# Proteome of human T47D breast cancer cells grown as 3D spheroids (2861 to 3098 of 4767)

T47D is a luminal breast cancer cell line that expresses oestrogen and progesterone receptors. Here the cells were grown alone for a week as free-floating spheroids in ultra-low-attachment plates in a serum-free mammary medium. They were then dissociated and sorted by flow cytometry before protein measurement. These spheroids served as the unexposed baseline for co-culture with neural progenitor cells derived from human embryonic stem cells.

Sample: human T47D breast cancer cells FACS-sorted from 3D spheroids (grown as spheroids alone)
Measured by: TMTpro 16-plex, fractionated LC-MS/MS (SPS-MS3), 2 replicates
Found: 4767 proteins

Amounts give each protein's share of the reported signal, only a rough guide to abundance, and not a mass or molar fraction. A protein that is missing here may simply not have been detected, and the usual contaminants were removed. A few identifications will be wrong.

BRD2 (Bromodomain-containing protein 2): 38 ppm; RIOX2 (Ribosomal oxygenase 2): 38 ppm; POFUT2 (GDP-fucose protein O-fucosyltransferase 2): 38 ppm; WDR5 (WD repeat-containing protein 5): 38 ppm; ASMTL (Probable bifunctional dTTP/UTP pyrophosphatase/methyltransferase protein): 38 ppm; PXN (Paxillin): 38 ppm; SRA1 (Steroid receptor RNA activator 1): 38 ppm; ARHGEF17 (Rho guanine nucleotide exchange factor 17): 38 ppm; TSC22D4 (TSC22 domain family protein 4): 38 ppm; PRPF38A (Pre-mRNA-splicing factor 38A): 38 ppm; TTC4 (Tetratricopeptide repeat protein 4): 38 ppm; GTPBP1 (GTP-binding protein 1): 38 ppm; TRNAU1AP (tRNA selenocysteine 1-associated protein 1): 38 ppm; NDUFS7 (NADH dehydrogenase [ubiquinone] iron-sulfur protein 7, mitochondrial): 38 ppm; CAMK2D (Calcium/calmodulin-dependent protein kinase type II subunit delta): 37 ppm; METAP1 (Methionine aminopeptidase 1): 37 ppm; FBXO4 (F-box only protein 4): 37 ppm; POF1B (Protein POF1B): 37 ppm; EIF1 (Eukaryotic translation initiation factor 1): 37 ppm; HLTF (Helicase-like transcription factor): 37 ppm; LZTFL1 (Leucine zipper transcription factor-like protein 1): 37 ppm; WASHC4 (WASH complex subunit 4): 37 ppm; GABPA (GA-binding protein alpha chain): 37 ppm; PXK (PX domain-containing protein kinase-like protein): 37 ppm; KEAP1 (Kelch-like ECH-associated protein 1): 37 ppm.
VAMP2 (Vesicle-associated membrane protein 2): 37 ppm; SNX15 (Sorting nexin-15): 37 ppm; UQCC1 (Ubiquinol-cytochrome c reductase complex assembly factor 1): 37 ppm; LGALS8 (Galectin-8): 37 ppm; SMAP1 (Stromal membrane-associated protein 1): 37 ppm; SLC12A2 (Solute carrier family 12 member 2): 37 ppm; YEATS4 (YEATS domain-containing protein 4): 37 ppm; NXN (Nucleoredoxin): 37 ppm; LAMTOR2 (Ragulator complex protein LAMTOR2): 37 ppm; CBS (Cystathionine beta-synthase): 37 ppm; GTF2E1 (General transcription factor IIE subunit 1): 37 ppm; WDR43 (WD repeat-containing protein 43): 37 ppm; TCEA3 (Transcription elongation factor A protein 3): 37 ppm; VPS11 (Vacuolar protein sorting-associated protein 11 homolog): 37 ppm; TBC1D2 (TBC1 domain family member 2A): 37 ppm; SAP18 (Histone deacetylase complex subunit SAP18): 37 ppm; CETN3 (Centrin-3): 37 ppm; MPHOSPH10 (U3 small nucleolar ribonucleoprotein protein MPP10): 37 ppm; MRPL58 (Large ribosomal subunit protein mL62): 37 ppm; FAIM (Fas apoptotic inhibitory molecule 1): 36 ppm; LAMTOR3 (Ragulator complex protein LAMTOR3): 36 ppm; JPT2 (Jupiter microtubule associated homolog 2): 36 ppm; SLU7 (Pre-mRNA-splicing factor SLU7): 36 ppm; PHF23 (PHD finger protein 23): 36 ppm; A1CF (APOBEC1 complementation factor): 36 ppm.
TMSB4X (Thymosin beta-4): 36 ppm; RINT1 (RAD50-interacting protein 1): 36 ppm; WBP4 (WW domain-binding protein 4): 36 ppm; PTPN2 (Tyrosine-protein phosphatase non-receptor type 2): 36 ppm; NOMO2 (BOS complex subunit NOMO2): 36 ppm; DCK (Deoxycytidine kinase): 36 ppm; CDC42EP4 (Cdc42 effector protein 4): 36 ppm; TCAF1 (TRPM8 channel-associated factor 1): 36 ppm; DDX59 (Probable ATP-dependent RNA helicase DDX59): 36 ppm; RPS27L (Ribosomal protein eS27-like): 36 ppm; ATF7IP (Activating transcription factor 7-interacting protein 1): 36 ppm; AKAP8 (A-kinase anchor protein 8): 36 ppm; UBE2T (Ubiquitin-conjugating enzyme E2 T): 36 ppm; PUDP (Pseudouridine-5'-phosphatase): 36 ppm; TAX1BP1 (Tax1-binding protein 1): 36 ppm; PPIL3 (Peptidyl-prolyl cis-trans isomerase-like 3): 36 ppm; GRB10 (Growth factor receptor-bound protein 10): 36 ppm; UBE3C (Ubiquitin-protein ligase E3C): 36 ppm; SNRPC (U1 small nuclear ribonucleoprotein C): 36 ppm; ERAL1 (GTPase Era, mitochondrial): 36 ppm; STAT5B (Signal transducer and activator of transcription 5B): 36 ppm; CWC22 (Pre-mRNA-splicing factor CWC22 homolog): 36 ppm; WIZ (Protein Wiz): 35 ppm; TPRN (Taperin): 35 ppm; AP4S1 (AP-4 complex subunit sigma-1): 35 ppm.
EXOSC9 (Exosome complex component RRP45): 35 ppm; PYCR3 (Pyrroline-5-carboxylate reductase 3): 35 ppm; PHF14 (PHD finger protein 14): 35 ppm; CDC42BPA (Serine/threonine-protein kinase MRCK alpha): 35 ppm; PCDHA3 (Protocadherin alpha-3): 35 ppm; LDAF1 (Lipid droplet assembly factor 1): 35 ppm; FAM120B (Constitutive coactivator of peroxisome proliferator-activated receptor gamma): 35 ppm; MED4 (Mediator of RNA polymerase II transcription subunit 4): 35 ppm; MRPS18A (Large ribosomal subunit protein mL66): 35 ppm; PHYHD1 (Phytanoyl-CoA dioxygenase domain-containing protein 1): 35 ppm; GOLPH3L (Golgi phosphoprotein 3-like): 35 ppm; TSEN34 (tRNA-splicing endonuclease subunit Sen34): 35 ppm; TSC2 (Tuberin): 35 ppm; ESYT2 (Extended synaptotagmin-2): 35 ppm; TTI2 (TELO2-interacting protein 2): 35 ppm; PPP1R14B (Protein phosphatase 1 regulatory subunit 14B): 35 ppm; RIPK1 (Receptor-interacting serine/threonine-protein kinase 1): 35 ppm; TRMT5 (tRNA (guanine(37)-N(1))-methyltransferase): 35 ppm; PHKB (Phosphorylase b kinase regulatory subunit beta): 35 ppm; MRPL22 (Large ribosomal subunit protein uL22m): 35 ppm; PTTG1IP (Pituitary tumor-transforming gene 1 protein-interacting protein): 35 ppm; TEX10 (Testis-expressed protein 10): 35 ppm; DNAJB4 (DnaJ homolog subfamily B member 4): 35 ppm; SLC1A5 (Neutral amino acid transporter B(0)): 35 ppm; PPP1CC (Serine/threonine-protein phosphatase PP1-gamma catalytic subunit): 35 ppm.
NOP14 (Nucleolar protein 14): 35 ppm; CYFIP1 (Cytoplasmic FMR1-interacting protein 1): 35 ppm; ZHX2 (Zinc fingers and homeoboxes protein 2): 35 ppm; RSL24D1 (Probable ribosome biogenesis protein RLP24): 35 ppm; GPS1 (COP9 signalosome complex subunit 1): 35 ppm; IFIT1 (Antiviral innate immune response effector IFIT1): 34 ppm; ATG2A (Autophagy-related protein 2 homolog A): 34 ppm; STX4 (Syntaxin-4): 34 ppm; POLR1A (DNA-directed RNA polymerase I subunit RPA1): 34 ppm; UCK2 (Uridine-cytidine kinase 2): 34 ppm; SDAD1 (Protein SDA1 homolog): 34 ppm; GATB (Glutamyl-tRNA(Gln) amidotransferase subunit B, mitochondrial): 34 ppm; MYH11 (Myosin-11): 34 ppm; EAPP (E2F-associated phosphoprotein): 34 ppm; DCUN1D5 (DCN1-like protein 5): 34 ppm; SH3BP4 (SH3 domain-binding protein 4): 34 ppm; RNF25 (E3 ubiquitin-protein ligase RNF25): 34 ppm; DHRS4 (Dehydrogenase/reductase SDR family member 4): 34 ppm; RTRAF (RNA transcription, translation and transport factor protein): 34 ppm; RNPC3 (RNA-binding region-containing protein 3): 34 ppm; SHOC2 (Leucine-rich repeat protein SHOC-2): 34 ppm; NSA2 (Ribosome biogenesis protein NSA2 homolog): 34 ppm; PDK3 ([Pyruvate dehydrogenase (acetyl-transferring)] kinase isozyme 3, mitochondrial): 34 ppm; CALCOCO2 (Calcium-binding and coiled-coil domain-containing protein 2): 34 ppm; MAP1LC3B2 (Microtubule-associated protein 1 light chain 3 beta 2): 34 ppm.
MED15 (Mediator of RNA polymerase II transcription subunit 15): 34 ppm; TLE5 (TLE family member 5): 34 ppm; RNGTT (mRNA-capping enzyme): 34 ppm; DHX38 (Pre-mRNA-splicing factor ATP-dependent RNA helicase PRP16): 34 ppm; QKI (KH domain-containing RNA-binding protein QKI): 34 ppm; MORC2 (ATPase MORC2): 34 ppm; CNPY2 (Protein canopy homolog 2): 34 ppm; CYB5R3 (NADH-cytochrome b5 reductase 3): 34 ppm; SPAG1 (Sperm-associated antigen 1): 34 ppm; RUFY2 (RUN and FYVE domain-containing protein 2): 34 ppm; CDK9 (Cyclin-dependent kinase 9): 34 ppm; APMAP (Adipocyte plasma membrane-associated protein): 34 ppm; PATJ (InaD-like protein): 34 ppm; PPWD1 (Peptidylprolyl isomerase domain and WD repeat-containing protein 1): 33 ppm; RALA (Ras-related protein Ral-A): 33 ppm; APP (Amyloid-beta precursor protein): 33 ppm; SNF8 (Vacuolar-sorting protein SNF8): 33 ppm; MARK2 (Serine/threonine-protein kinase MARK2): 33 ppm; SRCAP (Helicase SRCAP): 33 ppm; NACC1 (Nucleus accumbens-associated protein 1): 33 ppm; ATXN3 (Ataxin-3): 33 ppm; PSMG1 (Proteasome assembly chaperone 1): 33 ppm; CACTIN (Splicing factor Cactin): 33 ppm; BRD8 (Bromodomain-containing protein 8): 33 ppm; EXOSC8 (Exosome complex component RRP43): 33 ppm.
TBCEL (Tubulin-specific chaperone cofactor E-like protein): 33 ppm; TXN2 (Thioredoxin, mitochondrial): 33 ppm; YTHDC2 (3'-5' RNA helicase YTHDC2): 33 ppm; ACSS3 (Acyl-CoA synthetase short-chain family member 3, mitochondrial): 33 ppm; ZC3H7A (Zinc finger CCCH domain-containing protein 7A): 33 ppm; CDK7 (Cyclin-dependent kinase 7): 33 ppm; SPAG5 (Sperm-associated antigen 5): 33 ppm; PTPN6 (Tyrosine-protein phosphatase non-receptor type 6): 33 ppm; ERGIC1 (Endoplasmic reticulum-Golgi intermediate compartment protein 1): 33 ppm; RNF14 (E3 ubiquitin-protein ligase RNF14): 33 ppm; RTN3 (Reticulon-3): 33 ppm; DCTD (Deoxycytidylate deaminase): 33 ppm; RNF213 (E3 ubiquitin-protein ligase RNF213): 33 ppm; COG4 (Conserved oligomeric Golgi complex subunit 4): 33 ppm; MAL2 (Protein MAL2): 32 ppm; TICAM2 (TIR domain-containing adapter molecule 2): 32 ppm; VAPB (Vesicle-associated membrane protein-associated protein B/C): 32 ppm; BUB1B (Mitotic checkpoint serine/threonine-protein kinase BUB1 beta): 32 ppm; MAK16 (Protein MAK16 homolog): 32 ppm; TMEM123 (Porimin): 32 ppm; GINS2 (DNA replication complex GINS protein PSF2): 32 ppm; PUM1 (Pumilio homolog 1): 32 ppm; ANAPC2 (Anaphase-promoting complex subunit 2): 32 ppm; UPF2 (Regulator of nonsense transcripts 2): 32 ppm; ENPP1 (Ectonucleotide pyrophosphatase/phosphodiesterase family member 1): 32 ppm.
HSPA13 (Heat shock 70 kDa protein 13): 32 ppm; RBFOX2 (RNA binding protein fox-1 homolog 2): 32 ppm; XYLB (Xylulose kinase): 32 ppm; IMMT (MICOS complex subunit MIC60): 32 ppm; OPLAH (5-oxoprolinase): 32 ppm; GABARAP (Gamma-aminobutyric acid receptor-associated protein): 32 ppm; GALC (Galactocerebrosidase): 32 ppm; WDR33 (pre-mRNA 3' end processing protein WDR33): 32 ppm; YIPF3 (Protein YIPF3): 32 ppm; DLG3 (Disks large homolog 3): 32 ppm; DYNLL2 (Dynein light chain 2, cytoplasmic): 32 ppm; ERCC6L (DNA excision repair protein ERCC-6-like): 32 ppm; NDUFAF3 (NADH dehydrogenase [ubiquinone] 1 alpha subcomplex assembly factor 3): 32 ppm; TFCP2 (Alpha-globin transcription factor CP2): 32 ppm; MRPS34 (Small ribosomal subunit protein mS34): 32 ppm; OSBPL1A (Oxysterol-binding protein-related protein 1): 32 ppm; FNBP1 (Formin-binding protein 1): 31 ppm; CUEDC1 (CUE domain-containing protein 1): 31 ppm; SEPHS2 (Selenide, water dikinase 2): 31 ppm; CRTC2 (CREB-regulated transcription coactivator 2): 31 ppm; REL (Proto-oncogene c-Rel): 31 ppm; IDUA (Alpha-L-iduronidase): 31 ppm; NCDN (Neurochondrin): 31 ppm; CHTF8 (Chromosome transmission fidelity protein 8 homolog): 31 ppm; CRABP1 (Cellular retinoic acid-binding protein 1): 31 ppm.
SMYD5 (Protein-lysine N-trimethyltransferase SMYD5): 31 ppm; RALGPS2 (Ras-specific guanine nucleotide-releasing factor RalGPS2): 31 ppm; ERLEC1 (Endoplasmic reticulum lectin 1): 31 ppm; GIT2 (ARF GTPase-activating protein GIT2): 31 ppm; S100A10 (Protein S100-A10): 31 ppm; MIOS (GATOR2 complex protein MIOS): 31 ppm; IMPA2 (Inositol monophosphatase 2): 31 ppm; GABARAPL2 (Gamma-aminobutyric acid receptor-associated protein-like 2): 31 ppm; ANKRD50 (Ankyrin repeat domain-containing protein 50): 31 ppm; NCOA3 (Nuclear receptor coactivator 3): 31 ppm; PAK4 (Serine/threonine-protein kinase PAK 4): 31 ppm; SAMD4B (Protein Smaug homolog 2): 31 ppm; QTRT2 (Queuine tRNA-ribosyltransferase accessory subunit 2): 31 ppm; POLR3F (DNA-directed RNA polymerase III subunit RPC6): 31 ppm; COBLL1 (Cordon-bleu protein-like 1): 31 ppm; PPP2R3A (Serine/threonine-protein phosphatase 2A regulatory subunit B'' subunit alpha): 31 ppm; MAN2A1 (Alpha-mannosidase 2): 31 ppm; PELP1 (Proline-, glutamic acid- and leucine-rich protein 1): 31 ppm; BCL7A (B-cell CLL/lymphoma 7 protein family member A): 31 ppm; GPATCH1 (G patch domain-containing protein 1): 31 ppm; KIAA1671 (Uncharacterized protein KIAA1671): 31 ppm; MSTO1 (Protein misato homolog 1): 31 ppm; SH3BP1 (SH3 domain-binding protein 1): 31 ppm; VAMP3 (Vesicle-associated membrane protein 3): 31 ppm; EIF2AK4 (eIF-2-alpha kinase GCN2): 31 ppm.
NOL6 (Nucleolar protein 6): 30 ppm; LACTB (Serine beta-lactamase-like protein LACTB, mitochondrial): 30 ppm; GSE1 (Genetic suppressor element 1): 30 ppm; XYLT2 (Xylosyltransferase 2): 30 ppm; ANKRD17 (Ankyrin repeat domain-containing protein 17): 30 ppm; CHUK (Inhibitor of nuclear factor kappa-B kinase subunit alpha): 30 ppm; C1orf52 (UPF0690 protein C1orf52): 30 ppm; NOP9 (Nucleolar protein 9): 30 ppm; MIEF1 (Mitochondrial ribosome and complex I assembly factor AltMIEF1): 30 ppm; PRMT6 (Protein arginine N-methyltransferase 6): 30 ppm; C5orf22 (UPF0489 protein C5orf22): 30 ppm; RPS6KA3 (Ribosomal protein S6 kinase alpha-3): 30 ppm; ZNF579 (Zinc finger protein 579): 30 ppm.